VIT_17s0000g00160 glycine--tRNA ligase, Vitis vinifera [D7SH83]

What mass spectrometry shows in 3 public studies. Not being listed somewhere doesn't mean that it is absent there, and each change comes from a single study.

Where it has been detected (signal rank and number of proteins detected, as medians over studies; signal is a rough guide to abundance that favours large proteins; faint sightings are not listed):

- leaf  no. 150 of 2900 (1 study)
- leaf (Vitis vinifera with Grapevine red blotch virus)  no. 160 of 3000 (1 study)
- young leaf  no. 200 of 2400 (1 study)
- young leaf (Vitis vinifera with Grapevine red blotch virus)  no. 200 of 2400 (1 study)
- berry skin  no. 190 of 1000 (1 study)
- berry skin (Vitis vinifera with Vitis berlandieri with Vitis riparia)  no. 190 of 1000 (1 study)
- berry mesocarp  no. 480 of 1400 (1 study)
- berry skin (Vitis vinifera with Vitis labrusca)  no. 370 of 820 (1 study)
- leaf petiole (Vitis vinifera with Grapevine red blotch virus)  no. 1200 of 4000 (1 study)
- leaf petiole  no. 1700 of 3900 (1 study)

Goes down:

- post-veraison vs pre-veraison — berry mesocarp of Niagara Rosada grapevine — 1.8x (n=3)
- post-veraison vs veraison — berry mesocarp of Niagara Rosada grapevine — 2.4x (n=3)